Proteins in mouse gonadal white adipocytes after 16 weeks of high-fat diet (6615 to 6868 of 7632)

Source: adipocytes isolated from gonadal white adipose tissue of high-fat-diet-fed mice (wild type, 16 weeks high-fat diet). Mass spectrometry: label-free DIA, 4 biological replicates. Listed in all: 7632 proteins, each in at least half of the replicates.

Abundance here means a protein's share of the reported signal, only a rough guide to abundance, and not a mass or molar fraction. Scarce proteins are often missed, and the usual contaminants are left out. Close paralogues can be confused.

• Adar (Double-stranded RNA-specific adenosine deaminase)  4 ppm
• Tfdp1 (Transcription factor Dp-1)  4 ppm, found in 3 of 4
• Shq1 (Protein SHQ1 homolog)  4 ppm
• Nat9 (Alpha/beta-tubulin-N-acetyltransferase 9)  4 ppm, found in 3 of 4
• Cdk5rap2 (CDK5 regulatory subunit-associated protein 2)  4 ppm
• Itga9 (Integrin alpha-9)  4 ppm
• Marchf6 (E3 ubiquitin-protein ligase MARCHF6)  4 ppm
• Jund (Transcription factor JunD)  4 ppm
• Spen (Msx2-interacting protein)  4 ppm
• Fosl2 (Fos-related antigen 2)  4 ppm
• Med4 (Mediator of RNA polymerase II transcription subunit 4)  4 ppm
• Eci3 (Enoyl-CoA delta isomerase 3, peroxisomal)  4 ppm
• Rasal3 (RAS protein activator like-3)  4 ppm
• Arl6 (ADP-ribosylation factor-like protein 6)  4 ppm
• Dcaf5 (DDB1- and CUL4-associated factor 5)  4 ppm
• Frmpd4 (FERM and PDZ domain-containing protein 4)  4 ppm
• Plekha5 (Pleckstrin homology domain containing, family A member 5)  4 ppm
• Smg6 (Telomerase-binding protein EST1A)  4 ppm
• Smarcal1 (SWI/SNF-related matrix-associated actin-dependent regulator of chromatin subfamily A-like protein 1)  4 ppm
• 2900026A02Rik (RIKEN cDNA 2900026A02 gene)  4 ppm
• Med14 (Mediator of RNA polymerase II transcription subunit 14)  4 ppm
• Taf9 (Transcription initiation factor TFIID subunit 9)  4 ppm
• Smurf2 (E3 ubiquitin-protein ligase SMURF2)  4 ppm
• Nrp2 (Neuropilin-2)  4 ppm
• Cyct (Cytochrome c, testis-specific)  4 ppm, found in 3 of 4
• Fkbpl (FK506-binding protein-like)  4 ppm
• Pycr1 (Pyrroline-5-carboxylate reductase 1, mitochondrial)  4 ppm
• Map3k11 (Mitogen-activated protein kinase kinase kinase 11)  4 ppm
• St7 (Suppressor of tumorigenicity 7 protein)  4 ppm
• Hps1 (BLOC-3 complex member HPS1)  3.9 ppm
• Atg2b (Autophagy-related protein 2 homolog B)  3.9 ppm
• Riok1 (Serine/threonine-protein kinase RIO1)  3.9 ppm
• Tgfbr2 (TGF-beta receptor type-2)  3.9 ppm, found in 3 of 4
• Wtip (Wilms tumor protein 1-interacting protein)  3.9 ppm
• Gan (Gigaxonin)  3.9 ppm
• Noct (Nocturnin)  3.9 ppm
• Zgpat (Zinc finger CCCH-type with G patch domain-containing protein)  3.9 ppm
• Rin2 (Ras and Rab interactor 2)  3.9 ppm
• Men1 (Menin)  3.9 ppm
• Med16 (Mediator of RNA polymerase II transcription subunit 16)  3.9 ppm, found in 3 of 4
• Dtx2 (Probable E3 ubiquitin-protein ligase DTX2)  3.9 ppm
• Dennd1c (DENN domain-containing protein 1C)  3.9 ppm
• Sugp1 (SURP and G-patch domain-containing protein 1)  3.9 ppm
• Gcat (2-amino-3-ketobutyrate coenzyme A ligase, mitochondrial)  3.9 ppm
• Prkdc (DNA-dependent protein kinase catalytic subunit)  3.9 ppm
• Spats2 (Spermatogenesis-associated serine-rich protein 2)  3.9 ppm
• Prmt7 (Protein arginine N-methyltransferase 7)  3.9 ppm
• Terf2 (Telomeric repeat-binding factor 2)  3.9 ppm
• Hvcn1 (Voltage-gated hydrogen channel 1)  3.9 ppm
• Ddx51 (ATP-dependent RNA helicase DDX51)  3.9 ppm
• Llgl2 (LLGL scribble cell polarity complex component 2)  3.9 ppm
• Mafb (Transcription factor MafB)  3.9 ppm
• Tubgcp4 (Gamma-tubulin complex component 4)  3.9 ppm
• Tec (Tyrosine-protein kinase Tec)  3.9 ppm
• Ap1ar (AP1AR)  3.9 ppm
• Tmem176b (Transmembrane protein 176B)  3.9 ppm
• C9 (Complement component C9)  3.9 ppm
• Haus5 (HAUS augmin-like complex subunit 5)  3.9 ppm
• Tbp (TATA-box-binding protein)  3.9 ppm
• Ndor1 (NADPH-dependent diflavin oxidoreductase 1)  3.9 ppm
• Ncor1 (Nuclear receptor corepressor 1)  3.9 ppm
• C2cd5 (C2 domain-containing protein 5)  3.9 ppm
• Suz12 (Polycomb protein Suz12)  3.9 ppm
• Zdhhc18 (Palmitoyltransferase ZDHHC18)  3.9 ppm, found in 3 of 4
• Fgr (Tyrosine-protein kinase Fgr)  3.8 ppm
• Phc3 (Polyhomeotic-like protein 3)  3.8 ppm
• Ak6 (Adenylate kinase isoenzyme 6)  3.8 ppm
• Dimt1 (Dimethyladenosine transferase)  3.8 ppm
• Fgd6 (FYVE, RhoGEF and PH domain-containing protein 6)  3.8 ppm
• Agtpbp1 (Cytosolic carboxypeptidase 1)  3.8 ppm
• Kank1 (KN motif and ankyrin repeat domains 1)  3.8 ppm
• Ccnh (Cyclin-H)  3.8 ppm
• Vwa2 (von Willebrand factor A domain-containing protein 2)  3.8 ppm
• Prkci (Protein kinase C iota type)  3.8 ppm
• Ercc6l (DNA excision repair protein ERCC-6-like)  3.8 ppm
• Mpp2 (MAGUK p55 subfamily member 2)  3.8 ppm, found in 3 of 4
• Synj2 (Synaptojanin-2)  3.8 ppm
• Igkv12-46 (Immunoglobulin kappa variable 12-46)  3.8 ppm
• Kif11 (Kinesin-like protein KIF11)  3.8 ppm
• Xylt2 (Xylosyltransferase 2)  3.8 ppm
• Trrap (Transformation/transcription domain-associated protein)  3.8 ppm
• Parp2 (Poly [ADP-ribose] polymerase 2)  3.8 ppm
• Axl (Tyrosine-protein kinase receptor UFO)  3.8 ppm
• Ttc9c (Tetratricopeptide repeat protein 9C)  3.8 ppm
• Nab1 (NGFI-A-binding protein 1)  3.8 ppm
• Xpa (DNA repair protein complementing XP-A cells homolog)  3.8 ppm
• Vps37b (Vacuolar protein sorting-associated protein 37B)  3.8 ppm
• Zhx3 (Zinc fingers and homeoboxes protein 3)  3.8 ppm, found in 3 of 4
• Akt3 (RAC-gamma serine/threonine-protein kinase)  3.8 ppm
• Gcfc2 (Intron Large complex component GCFC2)  3.8 ppm
• Usp40 (Ubiquitin carboxyl-terminal hydrolase 40)  3.8 ppm
• Polrmt (DNA-directed RNA polymerase, mitochondrial)  3.8 ppm
• Ppp4r3b (Serine/threonine-protein phosphatase 4 regulatory subunit 3B)  3.8 ppm
• Ddx24 (ATP-dependent RNA helicase DDX24)  3.8 ppm
• Dgcr8 (Microprocessor complex subunit DGCR8)  3.7 ppm
• Odf2 (Outer dense fiber protein 2)  3.7 ppm
• Atrn (Attractin)  3.7 ppm
• Adcy9 (Adenylate cyclase type 9)  3.7 ppm
• Adprm (Manganese-dependent ADP-ribose/CDP-alcohol diphosphatase)  3.7 ppm
• Pik3r2 (Phosphatidylinositol 3-kinase regulatory subunit beta)  3.7 ppm
• D2hgdh (D-2-hydroxyglutarate dehydrogenase, mitochondrial)  3.7 ppm, found in 3 of 4
• Trim36 (E3 ubiquitin-protein ligase Trim36)  3.7 ppm
• Ttf2 (Transcription termination factor 2)  3.7 ppm
• Arhgap15 (Rho GTPase-activating protein 15)  3.7 ppm, found in 3 of 4
• Taf4 (TATA-box binding protein associated factor 4)  3.7 ppm
• Hpdl (4-hydroxyphenylpyruvate dioxygenase-like protein)  3.7 ppm, found in 3 of 4
• Mrpl42 (Large ribosomal subunit protein mL42)  3.7 ppm
• Arl10 (ADP-ribosylation factor-like protein 10)  3.7 ppm
• Tepsin (AP-4 complex accessory subunit Tepsin)  3.7 ppm
• Cul7 (Cullin-7)  3.7 ppm
• Tspan12 (Tetraspanin 12)  3.7 ppm
• Xpr1 (Solute carrier family 53 member 1)  3.7 ppm
• Secisbp2 (Selenocysteine insertion sequence-binding protein 2)  3.7 ppm
• Mtcl2 (Microtubule cross-linking factor 2)  3.7 ppm
• Tspyl5 (Testis-specific Y-encoded-like protein 5)  3.7 ppm
• Ddx50 (ATP-dependent RNA helicase DDX50)  3.7 ppm
• Usp33 (Ubiquitin carboxyl-terminal hydrolase 33)  3.7 ppm
• Smyd3 (Histone-lysine N-methyltransferase SMYD3)  3.7 ppm
• Kdm2a (Lysine-specific demethylase 2A)  3.7 ppm
• Hdac5 (Histone deacetylase 5)  3.7 ppm
• Polr1g (DNA-directed RNA polymerase I subunit RPA34)  3.7 ppm
• Sipa1l2 (Signal-induced proliferation-associated 1-like protein 2)  3.7 ppm
• Rem1 (GTP-binding protein REM 1)  3.7 ppm
• Xaf1 (XIAP-associated factor 1)  3.7 ppm
• Mcc (Mutated in colorectal cancers)  3.7 ppm
• Tp53bp2 (Apoptosis-stimulating of p53 protein 2)  3.7 ppm
• Plekhg3 (Pleckstrin homology domain-containing family G member 3)  3.7 ppm
• Ecd (Protein ecdysoneless homolog)  3.6 ppm
• Zfp469 (Zinc finger protein 469)  3.6 ppm, found in 3 of 4
• Pigb (GPI alpha-1,2-mannosyltransferase 3)  3.6 ppm
• Rprd1a (Regulation of nuclear pre-mRNA domain-containing protein 1A)  3.6 ppm
• Fkbp14 (Peptidyl-prolyl cis-trans isomerase FKBP14)  3.6 ppm
• Pak4 (Serine/threonine-protein kinase PAK 4)  3.6 ppm
• Med12 (Mediator of RNA polymerase II transcription subunit 12)  3.6 ppm
• Itm2c (Integral membrane protein 2C)  3.6 ppm
• Ntaq1 (Protein N-terminal glutamine amidohydrolase)  3.6 ppm
• Calcrl (Calcitonin gene-related peptide type 1 receptor)  3.6 ppm
• Ubxn8 (UBX domain-containing protein 8)  3.6 ppm, found in 3 of 4
• Pigh (Phosphatidylinositol N-acetylglucosaminyltransferase subunit H)  3.6 ppm
• Eno2 (Gamma-enolase)  3.6 ppm
• Kbtbd6 (Kelch repeat and BTB (POZ) domain containing 6)  3.6 ppm, found in 3 of 4
• Tnrc6b (Trinucleotide repeat-containing gene 6B protein)  3.6 ppm
• Gpm6b (Neuronal membrane glycoprotein M6-b)  3.6 ppm, found in 3 of 4
• Slc25a45 (Solute carrier family 25 member 45)  3.6 ppm
• Hpca (Neuron-specific calcium-binding protein hippocalcin)  3.6 ppm
• Pbk (Lymphokine-activated killer T-cell-originated protein kinase)  3.6 ppm
• Esf1 (ESF1 homolog)  3.6 ppm
• Ddx28 (Probable ATP-dependent RNA helicase DDX28)  3.6 ppm
• Ncbp3 (Nuclear cap-binding protein subunit 3)  3.6 ppm
• Stambpl1 (AMSH-like protease)  3.6 ppm
• Prkd3 (Serine/threonine-protein kinase D3)  3.6 ppm
• Znf148 (Zinc finger protein 148)  3.6 ppm
• Fbxo38 (F-box only protein 38)  3.6 ppm
• Map2k7 (Dual specificity mitogen-activated protein kinase kinase 7)  3.6 ppm
• Pigo (GPI ethanolamine phosphate transferase 3, catalytic subunit)  3.6 ppm
• Ercc3 (General transcription and DNA repair factor IIH helicase/translocase subunit XPB)  3.6 ppm, found in 3 of 4
• Inpp4b (Type II inositol 3,4-bisphosphate 4-phosphatase)  3.6 ppm
• Chchd10 (Coiled-coil-helix-coiled-coil-helix domain containing 10)  3.6 ppm
• Gpatch8 (G patch domain-containing protein 8)  3.5 ppm
• Atm (Serine-protein kinase ATM)  3.5 ppm
• Pbxip1 (Pre-B-cell leukemia transcription factor-interacting protein 1)  3.5 ppm
• Trmt1l (tRNA (guanine(27)-N(2))-dimethyltransferase)  3.5 ppm
• Tmem50a (Transmembrane protein 50A)  3.5 ppm
• Ddr2 (Discoidin domain-containing receptor 2)  3.5 ppm
• Hdac4 (Histone deacetylase 4)  3.5 ppm
• Gle1 (mRNA export factor GLE1)  3.5 ppm
• Traf7 (E3 ubiquitin-protein ligase TRAF7)  3.5 ppm
• Dicer1 (Endoribonuclease Dicer)  3.5 ppm
• Rpf1 (Ribosome production factor 1)  3.5 ppm
• Cnot8 (CCR4-NOT transcription complex subunit 8)  3.5 ppm
• Fam83f (Protein FAM83F)  3.5 ppm, found in 3 of 4
• Ankrd49 (Ankyrin repeat domain-containing protein 49)  3.5 ppm
• Atraid (All-trans retinoic acid-induced differentiation factor)  3.5 ppm
• Igkv4-57 (Immunoglobulin kappa variable 4-57)  3.5 ppm
• Chpf2 (Hexosyltransferase)  3.5 ppm
• Rufy2 (RUN and FYVE domain-containing protein 2)  3.5 ppm
• Taf6l (TAF6-like RNA polymerase II p300/CBP-associated factor-associated factor 65 kDa subunit 6L)  3.5 ppm
• Psmg4 (Proteasome assembly chaperone 4)  3.5 ppm
• Arhgap24 (Rho GTPase-activating protein 24)  3.5 ppm, found in 3 of 4
• Urgcp (Up-regulator of cell proliferation)  3.5 ppm
• Pop4 (Ribonuclease P protein subunit p29)  3.5 ppm
• Gpn1 (GPN-loop GTPase 1)  3.5 ppm
• Egr2 (E3 SUMO-protein ligase EGR2)  3.5 ppm
• Zer1 (Protein zer-1 homolog)  3.5 ppm
• Cep131 (Centrosomal protein of 131 kDa)  3.5 ppm
• Ccr5 (C-C chemokine receptor type 5)  3.5 ppm
• Ndufaf6 (NADH dehydrogenase (ubiquinone) complex I, assembly factor 6)  3.5 ppm
• Dph3 (Diphthamide biosynthesis protein 3)  3.5 ppm
• Plekha3 (Pleckstrin homology domain-containing family A member 3)  3.5 ppm
• Cyp2j9 (unspecific monooxygenase)  3.5 ppm
• Tsen54 (tRNA-splicing endonuclease subunit Sen54)  3.5 ppm
• Slc22a4 (Solute carrier family 22 member 4)  3.5 ppm
• Cpn2 (Carboxypeptidase N subunit 2)  3.5 ppm
• Rilpl1 (RILP-like protein 1)  3.5 ppm
• Glcci1 (Glucocorticoid-induced transcript 1 protein)  3.5 ppm
• Fbxw11 (F-box/WD repeat-containing protein 11)  3.4 ppm
• Znf800 (Zinc finger protein 800)  3.4 ppm
• Gimap8 (GTPase IMAP family member 8)  3.4 ppm
• Chd8 (Chromodomain-helicase-DNA-binding protein 8)  3.4 ppm
• Ubr7 (Putative E3 ubiquitin-protein ligase UBR7)  3.4 ppm
• Map3k1 (Mitogen-activated protein kinase kinase kinase 1)  3.4 ppm
• Ttl (Tubulin--tyrosine ligase)  3.4 ppm
• Iqgap3 (IQ motif containing GTPase activating protein 3)  3.4 ppm, found in 3 of 4
• Notch1 (Neurogenic locus notch homolog protein 1)  3.4 ppm
• Ccnyl1 (Cyclin-Y-like protein 1)  3.4 ppm
• Nop14 (Nucleolar protein 14)  3.4 ppm
• Bag4 (BAG family molecular chaperone regulator 4)  3.4 ppm
• Hdac7 (Histone deacetylase 7)  3.4 ppm
• Pold4 (DNA polymerase delta subunit 4)  3.4 ppm
• Tifab (TRAF-interacting protein with FHA domain-containing protein B)  3.4 ppm
• Spred1 (Sprouty-related, EVH1 domain-containing protein 1)  3.4 ppm
• Sgf29 (SAGA-associated factor 29)  3.4 ppm
• Cep250 (Centrosome-associated protein CEP250)  3.4 ppm
• Ifrd2 (Interferon-related developmental regulator 2)  3.4 ppm
• Utp25 (U3 small nucleolar RNA-associated protein 25 homolog)  3.4 ppm
• Eaf1 (ELL-associated factor 1)  3.4 ppm
• Mical3 ([F-actin]-monooxygenase MICAL3)  3.4 ppm
• Cbx4 (E3 SUMO-protein ligase CBX4)  3.4 ppm
• Fam216a (Protein FAM216A)  3.4 ppm
• N4bp1 (NEDD4-binding protein 1)  3.3 ppm
• Mlf2 (Myeloid leukemia factor 2)  3.3 ppm
• Ptar1 (Protein prenyltransferase alpha subunit repeat containing 1)  3.3 ppm
• Ell (RNA polymerase II elongation factor ELL)  3.3 ppm
• Jun (Transcription factor Jun)  3.3 ppm
• Chst11 (Carbohydrate sulfotransferase 11)  3.3 ppm, found in 3 of 4
• Cdo1 (Cysteine dioxygenase type 1)  3.3 ppm
• Pabpc6 (Polyadenylate-binding protein)  3.3 ppm, found in 3 of 4
• Cebpa (CCAAT/enhancer-binding protein alpha)  3.3 ppm
• Smg7 (Nonsense-mediated mRNA decay factor SMG7)  3.3 ppm
• Malsu1 (Mitochondrial assembly of ribosomal large subunit protein 1)  3.3 ppm, found in 3 of 4
• Nr2c2ap (Nuclear receptor 2C2-associated protein)  3.3 ppm, found in 3 of 4
• Tgfbrap1 (Transforming growth factor-beta receptor-associated protein 1)  3.3 ppm
• Taf2 (Transcription initiation factor TFIID subunit 2)  3.3 ppm
• Gnb5 (Guanine nucleotide-binding protein subunit beta-5)  3.3 ppm
• Abcb4 (Phosphatidylcholine translocator ABCB4)  3.3 ppm
• Mkrn1 (E3 ubiquitin-protein ligase makorin-1)  3.3 ppm
• Mgmt (Methylated-DNA--protein-cysteine methyltransferase)  3.3 ppm
• Homer1 (Homer protein homolog 1)  3.3 ppm
• Jag1 (Protein jagged-1)  3.3 ppm
• Cbll1 (E3 ubiquitin-protein ligase Hakai)  3.3 ppm
• Cyb5r4 (Cytochrome b5 reductase 4)  3.3 ppm
• Hmgxb3 (HMG box domain containing 3)  3.3 ppm, found in 3 of 4
• Sufu (Suppressor of fused homolog)  3.3 ppm, found in 3 of 4
• R3hcc1 (R3H and coiled-coil domain-containing protein 1)  3.3 ppm
• Traf3 (TNF receptor-associated factor 3)  3.3 ppm
• Timp2 (Metalloproteinase inhibitor 2)  3.3 ppm, found in 3 of 4
• Srcap (Snf2-related CREBBP activator protein)  3.3 ppm
• Fchsd1 (F-BAR and double SH3 domains protein 1)  3.3 ppm
• Bmpr2 (Bone morphogenetic protein receptor type-2)  3.3 ppm
• Trpv4 (Transient receptor potential cation channel subfamily V member 4)  3.3 ppm
• Lypd5 (Ly6/PLAUR domain-containing protein 5)  3.3 ppm
• Vmn1r69 (Vomeronasal type-1 receptor)  3.3 ppm
• Prpf18 (Pre-mRNA-splicing factor 18)  3.3 ppm
• Setd1a (Histone-lysine N-methyltransferase SETD1A)  3.2 ppm